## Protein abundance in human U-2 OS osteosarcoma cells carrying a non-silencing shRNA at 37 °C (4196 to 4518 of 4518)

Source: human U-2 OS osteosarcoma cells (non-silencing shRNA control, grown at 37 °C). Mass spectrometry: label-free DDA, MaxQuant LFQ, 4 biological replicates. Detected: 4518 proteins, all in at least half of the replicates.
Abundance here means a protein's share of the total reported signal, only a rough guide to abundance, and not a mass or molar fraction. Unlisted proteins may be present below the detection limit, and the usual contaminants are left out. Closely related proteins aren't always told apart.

Actin-histidine N-methyltransferase (SETD3): 4.7 ppm; RAC-gamma serine/threonine-protein kinase (AKT3): 4.7 ppm; Anaphase-promoting complex subunit 4 (ANAPC4): 4.7 ppm; Nucleotidyltransferase MB21D2 (MB21D2): 4.7 ppm; T-complex protein 11-like protein 1 (TCP11L1): 4.7 ppm; Peroxisomal membrane protein 2 (PXMP2): 4.6 ppm; Tonsoku-like protein (TONSL): 4.6 ppm; Probable ATP-dependent RNA helicase DDX28 (DDX28): 4.6 ppm; Trafficking protein particle complex subunit 5 (TRAPPC5): 4.6 ppm; Serine palmitoyltransferase 2 (SPTLC2): 4.6 ppm; PDZ domain-containing protein 11 (PDZD11): 4.6 ppm; Proto-oncogene c-Rel (REL): 4.6 ppm; Galactose-1-phosphate uridylyltransferase (GALT): 4.6 ppm; Active breakpoint cluster region-related protein (ABR): 4.6 ppm; Beta-1,4-galactosyltransferase 7 (B4GALT7): 4.6 ppm; Ribosomal RNA-processing protein 8 (RRP8): 4.6 ppm; Interferon regulatory factor 2-binding protein 1 (IRF2BP1): 4.5 ppm; Dual specificity protein phosphatase 12 (DUSP12): 4.5 ppm; Dedicator of cytokinesis protein 1 (DOCK1): 4.5 ppm; Sushi domain-containing protein 5 (SUSD5): 4.5 ppm; ADP-ribosylation factor-like protein 4C (ARL4C): 4.5 ppm.
Cap-specific mRNA (nucleoside-2'-O-)-methyltransferase 2 (CMTR2): 4.5 ppm; Synaptic vesicle membrane protein VAT-1 homolog-like (VAT1L): 4.5 ppm; DNA-binding protein inhibitor ID-1 (ID1): 4.5 ppm; Phospholipase D1 (PLD1): 4.5 ppm; WD repeat and FYVE domain-containing protein 3 (WDFY3): 4.5 ppm; Actin-related protein 5 (ACTR5): 4.5 ppm; Guanine nucleotide-binding protein G(I)/G(S)/G(O) subunit gamma-7 (GNG7): 4.5 ppm; Abasic site processing protein HMCES (HMCES): 4.5 ppm; Dehydrogenase/reductase SDR family member 7B (DHRS7B): 4.4 ppm; Elongator complex protein 5 (ELP5): 4.4 ppm; Growth factor receptor-bound protein 10 (GRB10): 4.4 ppm; 1-acyl-sn-glycerol-3-phosphate acyltransferase delta (AGPAT4): 4.4 ppm; Ras-related protein Rab-31 (RAB31): 4.4 ppm; Interferon-stimulated gene 20 kDa protein (ISG20): 4.4 ppm; Zinc finger MYM-type protein 4 (ZMYM4): 4.4 ppm; Solute carrier family 35 member B1 (SLC35B1): 4.4 ppm; SAGA-associated factor 29 (SGF29): 4.4 ppm; Phosphatidylinositol-3-phosphate phosphatase MTMR1 (MTMR1): 4.4 ppm; Ras-related protein Rab-12 (RAB12): 4.4 ppm; G-protein coupled receptor 39 (GPR39): 4.4 ppm; Ephrin type-B receptor 2 (EPHB2): 4.4 ppm.
DNA-directed RNA polymerase I subunit RPA43 (POLR1F): 4.4 ppm; Dol-P-Man:Man(5)GlcNAc(2)-PP-Dol alpha-1,3-mannosyltransferase (ALG3): 4.4 ppm; 3'-5' RNA helicase YTHDC2 (YTHDC2): 4.4 ppm; Synaptotagmin-like protein 4 (SYTL4): 4.3 ppm; Exonuclease 3'-5' domain-containing protein 2 (EXD2): 4.3 ppm; DNA mismatch repair protein Msh3 (MSH3): 4.3 ppm; Neuropilin-1 (NRP1): 4.3 ppm; Tyrosyl-DNA phosphodiesterase 2 (TDP2): 4.3 ppm; Acidic fibroblast growth factor intracellular-binding protein (FIBP): 4.3 ppm; RAC-alpha serine/threonine-protein kinase (AKT1): 4.3 ppm; GH3 domain-containing protein (GHDC): 4.3 ppm; N(6)-adenosine-methyltransferase non-catalytic subunit METTL14 (METTL14): 4.3 ppm; Methylthioribose-1-phosphate isomerase (MRI1): 4.2 ppm; Mitogen-activated protein kinase kinase kinase 7 (MAP3K7): 4.2 ppm; Ral GTPase-activating protein subunit beta (RALGAPB): 4.2 ppm; Sorbin and SH3 domain-containing protein 1 (SORBS1): 4.2 ppm; CCR4-NOT transcription complex subunit 6-like (CNOT6L/CNOT6): 4.2 ppm; Phosphatidate cytidylyltransferase 2 (CDS2): 4.2 ppm; Nucleolar protein 3 (NOL3): 4.2 ppm; Vacuolar protein sorting-associated protein 52 homolog (VPS52): 4.2 ppm; E3 ubiquitin-protein ligase synoviolin (SYVN1): 4.2 ppm.
Centromere protein M (CENPM): 4.2 ppm; Complex III assembly factor LYRM7 (LYRM7): 4.2 ppm; Serine incorporator 1 (SERINC1): 4.2 ppm; Calpain-5 (CAPN5): 4.2 ppm; BLOC-1-related complex subunit 7 (BORCS7): 4.1 ppm; Ubiquitin-conjugating enzyme E2 variant 3 (UEVLD): 4.1 ppm; Constitutive coactivator of peroxisome proliferator-activated receptor gamma (FAM120B): 4.1 ppm; Ras-related protein Rab-43 (RAB43): 4.1 ppm; RNA polymerase II subunit A C-terminal domain phosphatase SSU72 (SSU72): 4.1 ppm; Guanine nucleotide-binding protein subunit alpha-12 (GNA12): 4.1 ppm; Checkpoint protein HUS1 (HUS1): 4.1 ppm; Transforming acidic coiled-coil-containing protein 1 (TACC1): 4.1 ppm; tRNA-dihydrouridine(47) synthase [NAD(P)(+)]-like (DUS3L): 4.1 ppm; Membrane-associated guanylate kinase, WW and PDZ domain-containing protein 1 (MAGI1): 4.1 ppm; Prostaglandin reductase 3 (PTGR3): 4.1 ppm; Immunoglobulin superfamily member 3 (IGSF3): 4.1 ppm; Tetratricopeptide repeat protein 38 (TTC38): 4.1 ppm; Gamma-taxilin (TXLNG): 4.1 ppm; Vacuole membrane protein 1 (VMP1): 4.1 ppm; Transmembrane protein 222 (TMEM222): 4 ppm; E3 ubiquitin-protein ligase TRIM65 (TRIM65): 4 ppm.
Ferritin light chain (FTL): 4 ppm; KN motif and ankyrin repeat domain-containing protein 2 (KANK2): 4 ppm; Histone deacetylase 3 (HDAC3): 4 ppm; Protein TANC2 (TANC2): 4 ppm; Serine/threonine-protein kinase RIO2 (RIOK2): 4 ppm; Death-associated protein kinase 3 (DAPK3): 4 ppm; Vesicle transport protein SEC20 (BNIP1): 4 ppm; Vam6/Vps39-like protein (VPS39): 4 ppm; Ribonuclease P protein subunit p25-like protein (RPP25L): 3.9 ppm; ATPase WRNIP1 (WRNIP1): 3.9 ppm; Target of rapamycin complex subunit LST8 (MLST8): 3.9 ppm; Kynurenine--oxoglutarate transaminase 1 (KYAT1): 3.9 ppm; Dedicator of cytokinesis protein 6 (DOCK6): 3.9 ppm; Unconventional myosin-Va (MYO5A): 3.9 ppm; Origin recognition complex subunit 6 (ORC6): 3.9 ppm; Chromodomain-helicase-DNA-binding protein 8 (CHD8): 3.9 ppm; F-box only protein 2 (FBXO2): 3.9 ppm; Uncharacterized protein KIAA2013 (KIAA2013): 3.9 ppm; Glycogen synthase kinase-3 alpha (GSK3A): 3.9 ppm; LIM domain-containing protein ajuba (AJUBA): 3.9 ppm; 2-(3-amino-3-carboxypropyl)histidine synthase subunit 1 (DPH1): 3.8 ppm.
Phosphofurin acidic cluster sorting protein 1 (PACS1): 3.8 ppm; Acyl-CoA dehydrogenase family member 10 (ACAD10): 3.8 ppm; Solute carrier family 12 member 9 (SLC12A9): 3.8 ppm; Maestro heat-like repeat-containing protein family member 1 (MROH1): 3.8 ppm; ADP-ribosylation factor-like protein 6 (ARL6): 3.8 ppm; Pre-mRNA-splicing factor CWC22 homolog (CWC22): 3.8 ppm; Thymidine kinase 2, mitochondrial (TK2): 3.8 ppm; MICOS complex subunit MIC26 (APOO): 3.8 ppm; Actin-related protein 8 (ACTR8): 3.8 ppm; Ankyrin repeat domain-containing protein SOWAHC (SOWAHC): 3.8 ppm; Bcl2-associated agonist of cell death (BAD): 3.8 ppm; WD repeat and coiled-coil-containing protein (WDCP): 3.8 ppm; G patch domain-containing protein 8 (GPATCH8): 3.7 ppm; Poly(A) polymerase gamma (PAPOLG): 3.7 ppm; Transmembrane protein 223 (TMEM223): 3.7 ppm; Protein SAAL1 (SAAL1): 3.7 ppm; General transcription factor IIH subunit 1 (GTF2H1): 3.7 ppm; Sperm-associated antigen 1 (SPAG1): 3.7 ppm; E3 ubiquitin-protein ligase TRIM32 (TRIM32): 3.7 ppm; Mitotic interactor and substrate of PLK1 (MISP): 3.7 ppm; (3R)-3-hydroxyacyl-CoA dehydrogenase (HSD17B8): 3.7 ppm.
Acyl-coenzyme A thioesterase 8 (ACOT8): 3.7 ppm; RNA-binding protein FXR2 (FXR2): 3.7 ppm; Glucose-induced degradation protein 8 homolog (GID8): 3.7 ppm; Kinesin-like protein KIF22 (KIF22): 3.7 ppm; Carbohydrate sulfotransferase 14 (CHST14): 3.6 ppm; Protein Njmu-R1 (C17orf75): 3.6 ppm; BCL2/adenovirus E1B 19 kDa protein-interacting protein 2 (BNIP2): 3.6 ppm; FHF complex subunit HOOK interacting protein 2A (FHIP2A): 3.6 ppm; Sterol regulatory element-binding protein cleavage-activating protein (SCAP): 3.6 ppm; Retinitis pigmentosa 9 protein (RP9): 3.6 ppm; WD repeat domain phosphoinositide-interacting protein 1 (WIPI1): 3.6 ppm; Trafficking protein particle complex subunit 11 (TRAPPC11): 3.5 ppm; BPTF-associated chromatin complex component 1 (BACC1): 3.5 ppm; mRNA export factor GLE1 (GLE1): 3.5 ppm; Condensin-2 complex subunit G2 (NCAPG2): 3.5 ppm; Protein sidekick-2 (SDK2): 3.5 ppm; E3 ubiquitin-protein ligase TRIM23 (TRIM23): 3.5 ppm; Eukaryotic peptide chain release factor GTP-binding subunit ERF3B (GSPT2): 3.5 ppm; Pre-mRNA-splicing factor 18 (PRPF18): 3.4 ppm; Synaptic vesicle glycoprotein 2A (SV2A): 3.4 ppm; Divergent protein kinase domain 1A (DIPK1A): 3.4 ppm.
STE20/SPS1-related proline-alanine-rich protein kinase (STK39): 3.4 ppm; Mediator of RNA polymerase II transcription subunit 20 (MED20): 3.4 ppm; Serine protease FAM111A (FAM111A): 3.4 ppm; Cyclin-G-associated kinase (GAK): 3.4 ppm; Runt-related transcription factor 2 (RUNX2): 3.4 ppm; Sideroflexin-4 (SFXN4): 3.4 ppm; Keratinocyte-associated transmembrane protein 2 (KCT2): 3.3 ppm; 2-hydroxyacylsphingosine 1-beta-galactosyltransferase (UGT8): 3.3 ppm; Interferon-related developmental regulator 2 (IFRD2): 3.3 ppm; Protein RUFY3 (RUFY3): 3.3 ppm; Seizure 6-like protein 2 (SEZ6L2): 3.3 ppm; Rho GTPase-activating protein 35 (ARHGAP35): 3.3 ppm; Abscission/NoCut checkpoint regulator (ZFYVE19): 3.3 ppm; E3 ubiquitin-protein ligase ZNF598 (ZNF598): 3.3 ppm; Leucine-rich repeat-containing protein 57 (LRRC57): 3.3 ppm; Sphingomyelin phosphodiesterase (SMPD1): 3.3 ppm; Transcription initiation factor TFIID subunit 8 (TAF8): 3.3 ppm; Protocadherin beta-5 (PCDHB5/PCDHB7/PCDHB8/…): 3.3 ppm; Protein mono-ADP-ribosyltransferase PARP10 (PARP10): 3.2 ppm; 6-pyruvoyl tetrahydrobiopterin synthase (PTS): 3.2 ppm; Leucine-rich repeat-containing protein 14 (LRRC14): 3.2 ppm.
Chromodomain-helicase-DNA-binding protein 2 (CHD2): 3.2 ppm; NCK-interacting protein with SH3 domain (NCKIPSD): 3.2 ppm; Polyunsaturated fatty acid 5-lipoxygenase (ALOX5): 3.2 ppm; Numb-like protein (NUMBL): 3.2 ppm; Transmembrane protein 160 (TMEM160): 3.1 ppm; Syntaxin-17 (STX17): 3.1 ppm; Protein Smaug homolog 2 (SAMD4B): 3.1 ppm; Ubiquitin-associated domain-containing protein 2 (UBAC2): 3.1 ppm; Rab GTPase-activating protein 1-like (RABGAP1L): 3.1 ppm; Serine/threonine-protein kinase RIO1 (RIOK1): 3.1 ppm; Putative E3 ubiquitin-protein ligase UBR7 (UBR7): 3.1 ppm; Conserved oligomeric Golgi complex subunit 8 (COG8): 3.1 ppm; TSC22 domain family protein 4 (TSC22D4): 3 ppm; Ras GTPase-activating protein nGAP (RASAL2): 3 ppm; Presenilin-1 (PSEN1/PSEN2): 3 ppm; Prostamide/prostaglandin F synthase (PRXL2B): 3 ppm; Protein odr-4 homolog (ODR4): 3 ppm; Integrator complex subunit 6 (INTS6): 2.9 ppm; Regulatory-associated protein of mTOR (RPTOR): 2.9 ppm; Melanoma inhibitory activity protein 2 (MIA2): 2.9 ppm; Armadillo repeat-containing X-linked protein 2 (ARMCX2): 2.9 ppm.
Transmembrane protein 201 (TMEM201): 2.9 ppm; Latent-transforming growth factor beta-binding protein 1 (LTBP1): 2.9 ppm; Trafficking protein particle complex subunit 2-like protein (TRAPPC2L): 2.9 ppm; Polypeptide N-acetylgalactosaminyltransferase 14 (GALNT14): 2.8 ppm; Protein PALS1 (PALS1): 2.8 ppm; PDZ and LIM domain protein 2 (PDLIM2): 2.8 ppm; DNA-directed RNA polymerases I and III subunit RPAC2 (POLR1D): 2.8 ppm; eEF1A lysine and N-terminal methyltransferase (METTL13): 2.8 ppm; Protocadherin-16 (DCHS1): 2.8 ppm; Phytanoyl-CoA dioxygenase domain-containing protein 1 (PHYHD1): 2.8 ppm; Long-chain fatty acid transport protein 2 (SLC27A2): 2.8 ppm; Synaptojanin-2 (SYNJ2): 2.8 ppm; Protein phosphatase 1H (PPM1H): 2.7 ppm; Phosphatidylinositol-3,5-bisphosphate 3-phosphatase MTMR6 (MTMR6): 2.7 ppm; ATP-binding cassette sub-family D member 1 (ABCD1): 2.7 ppm; Mitochondrial import inner membrane translocase subunit Tim17-B (TIMM17B): 2.7 ppm; Chondroitin sulfate N-acetylgalactosaminyltransferase 2 (CSGALNACT2): 2.7 ppm; ASNSD1 upstream open reading frame protein (ASDURF): 2.7 ppm; UBX domain-containing protein 2B (UBXN2B): 2.7 ppm; Signal-induced proliferation-associated protein 1 (SIPA1): 2.6 ppm; Cell cycle checkpoint protein RAD1 (RAD1): 2.6 ppm.
Coiled-coil domain-containing protein 117 (CCDC117): 2.6 ppm; BolA-like protein 1 (BOLA1): 2.6 ppm; Intracellular hyaluronan-binding protein 4 (HABP4): 2.6 ppm; Cell division cycle 7-related protein kinase (CDC7): 2.6 ppm; Integral membrane protein 2C (ITM2C): 2.6 ppm; Peroxisomal biogenesis factor 19 (PEX19): 2.6 ppm; TBC1 domain family member 10A (TBC1D10A): 2.6 ppm; Kinesin-like protein KIF20A (KIF20A): 2.6 ppm; Transmembrane protein 209 (TMEM209): 2.6 ppm; Ribonuclease H2 subunit C (RNASEH2C): 2.5 ppm; Large ribosomal subunit protein bL34m (MRPL34): 2.5 ppm; Intraflagellar transport protein 122 homolog (IFT122): 2.5 ppm; Parvalbumin alpha (PVALB): 2.5 ppm; Rab-like protein 2A (RABL2A/RABL2B): 2.5 ppm; Stromal membrane-associated protein 2 (SMAP2): 2.5 ppm; Probable phospholipid-transporting ATPase IIA (ATP9A): 2.5 ppm; Cold shock domain-containing protein C2 (CSDC2): 2.5 ppm; Integrator complex subunit 12 (INTS12): 2.5 ppm; Formylglycine-generating enzyme (SUMF1): 2.5 ppm; Suppressor of fused homolog (SUFU): 2.5 ppm; Serine/threonine-protein phosphatase 2A 56 kDa regulatory subunit gamma isoform (PPP2R5C): 2.4 ppm.
Protein GOLM2 (GOLM2): 2.4 ppm; Cyclin-dependent kinase 17 (CDK17): 2.4 ppm; Formin-binding protein 4 (FNBP4): 2.4 ppm; E1A-binding protein p400 (EP400): 2.4 ppm; Cytochrome c oxidase subunit 3 (MT-CO3): 2.4 ppm; Zinc finger protein 592 (ZNF592): 2.4 ppm; Torsin-1B (TOR1B): 2.3 ppm; Kynureninase (KYNU): 2.3 ppm; Homer protein homolog 1 (HOMER1): 2.3 ppm; Solute carrier family 2, facilitated glucose transporter member 12 (SLC2A12): 2.3 ppm; Uncharacterized protein KIAA0930 (KIAA0930): 2.3 ppm; Glutamyl-tRNA(Gln) amidotransferase subunit B, mitochondrial (GATB): 2.3 ppm; PRKC apoptosis WT1 regulator protein (PAWR): 2.3 ppm; Mortality factor 4-like protein 2 (MORF4L2): 2.3 ppm; Unhealthy ribosome biogenesis protein 2 homolog (URB2): 2.3 ppm; Nuclear receptor subfamily 2 group C member 2 (NR2C2): 2.3 ppm; Transforming growth factor-beta receptor-associated protein 1 (TGFBRAP1): 2.2 ppm; Histone deacetylase 7 (HDAC7): 2.2 ppm; Breast cancer metastasis-suppressor 1 (BRMS1): 2.2 ppm; Polyhomeotic-like protein 3 (PHC3): 2.2 ppm; Nitric oxide-associated protein 1 (NOA1): 2.2 ppm.
Nucleolar protein 8 (NOL8): 2.2 ppm; Cdc42 effector protein 4 (CDC42EP4): 2.2 ppm; HEAT repeat-containing protein 3 (HEATR3): 2.2 ppm; WD repeat and FYVE domain-containing protein 1 (WDFY1): 2.1 ppm; Phosphatidylinositol 4-kinase beta (PI4KB): 2.1 ppm; Non-structural maintenance of chromosomes element 3 homolog (NSMCE3): 2.1 ppm; Iron-sulfur cluster assembly 1 homolog, mitochondrial (ISCA1): 2.1 ppm; Elongator complex protein 6 (ELP6): 2.1 ppm; Cytosolic arginine sensor for mTORC1 subunit 1 (CASTOR1): 2.1 ppm; Coiled-coil domain-containing protein 9B (CCDC9B): 2.1 ppm; Sorting nexin-24 (SNX24): 2.1 ppm; AP-5 complex subunit zeta-1 (AP5Z1): 2 ppm; Centromere protein Q (CENPQ): 2 ppm; DNA-directed RNA polymerase III subunit RPC6 (POLR3F): 2 ppm; Isobutyryl-CoA dehydrogenase, mitochondrial (ACAD8): 2 ppm; Gamma-tubulin complex component 4 (TUBGCP4): 2 ppm; Coatomer subunit zeta-2 (COPZ2): 2 ppm; Probable thioesterase PNKD (PNKD): 2 ppm; Transmembrane and ubiquitin-like domain-containing protein 1 (TMUB1): 2 ppm; Cyanocobalamin reductase / alkylcobalamin dealkylase (MMACHC): 1.9 ppm; Autophagy-related protein 16-1 (ATG16L1): 1.9 ppm.
Solute carrier family 35 member E1 (SLC35E1): 1.9 ppm; Coiled-coil domain-containing protein 137 (CCDC137): 1.9 ppm; Galectin-8 (LGALS8): 1.9 ppm; Zinc finger protein 76 (ZNF76/ZNF143): 1.9 ppm; NAD-dependent protein deacylase sirtuin-6 (SIRT6): 1.8 ppm; Zinc finger and BTB domain-containing protein 20 (ZBTB20): 1.8 ppm; Phosphatidylinositol 3-kinase regulatory subunit beta (PIK3R2): 1.8 ppm; Mediator of RNA polymerase II transcription subunit 25 (MED25): 1.8 ppm; Coronin-2B (CORO2B): 1.8 ppm; Cytoskeleton-associated protein 2-like (CKAP2L): 1.8 ppm; Protein FAM234A (FAM234A): 1.8 ppm; Tumor protein p63-regulated gene 1-like protein (TPRG1L): 1.8 ppm; Methionine--tRNA ligase, mitochondrial (MARS2): 1.7 ppm; Ubiquitin carboxyl-terminal hydrolase 54 (USP54): 1.7 ppm; Caspase-4 (CASP4): 1.7 ppm; Inactive tyrosine-protein kinase PEAK1 (PEAK1): 1.7 ppm; Threonylcarbamoyl-AMP synthase (YRDC): 1.7 ppm; Protein yippee-like 5 (YPEL5): 1.7 ppm; Armadillo repeat-containing protein 6 (ARMC6): 1.7 ppm; Trophoblast glycoprotein (TPBG): 1.7 ppm; Sestrin-2 (SESN2): 1.7 ppm.
PX domain-containing protein kinase-like protein (PXK): 1.6 ppm; Inositol polyphosphate 5-phosphatase OCRL (OCRL): 1.6 ppm; 1-phosphatidylinositol 4,5-bisphosphate phosphodiesterase gamma-2 (PLCG2): 1.6 ppm; DNA-binding protein RFX5 (RFX5): 1.6 ppm; Mitochondrial ribosome-associated GTPase 1 (MTG1): 1.6 ppm; Melanoma-associated antigen 6 (MAGEA6): 1.6 ppm; Splicing factor YJU2 (YJU2): 1.5 ppm; Segment polarity protein dishevelled homolog DVL-3 (DVL3): 1.5 ppm; Gamma-parvin (PARVG): 1.5 ppm; tRNA (uracil-5-)-methyltransferase homolog A (TRMT2A): 1.4 ppm; Phosphorylase b kinase regulatory subunit alpha, liver isoform (PHKA2): 1.4 ppm; N-acetylgalactosamine kinase (GALK2): 1.4 ppm; Neurogenic locus notch homolog protein 3 (NOTCH3): 1.4 ppm; Exostosin-like 2 (EXTL2): 1.4 ppm; Ectoderm-neural cortex protein 1 (ENC1): 1.4 ppm; Acyl-coenzyme A thioesterase THEM4 (THEM4): 1.4 ppm; Dehydrogenase/reductase SDR family member 13 (DHRS13): 1.3 ppm; E3 ubiquitin-protein ligase MGRN1 (MGRN1): 1.3 ppm; Sodium/hydrogen exchanger 6 (SLC9A6): 1.3 ppm; Tropomodulin-1 (TMOD1): 1.3 ppm; CYFIP-related Rac1 interactor A (CYRIA): 1.2 ppm.
Rho family-interacting cell polarization regulator 1 (RIPOR1): 1.1 ppm; COMM domain-containing protein 6 (COMMD6): 1.1 ppm; tRNA dimethylallyltransferase (TRIT1): 1.1 ppm; GDP-fucose protein O-fucosyltransferase 4 (FUT11): 1 ppm; Zinc finger CCCH-type with G patch domain-containing protein (ZGPAT): 1 ppm; Integrator complex subunit 10 (INTS10): 1 ppm; Bromodomain-containing protein 1 (BRD1): 0.89 ppm; Exportin-6 (XPO6): 0.61 ppm.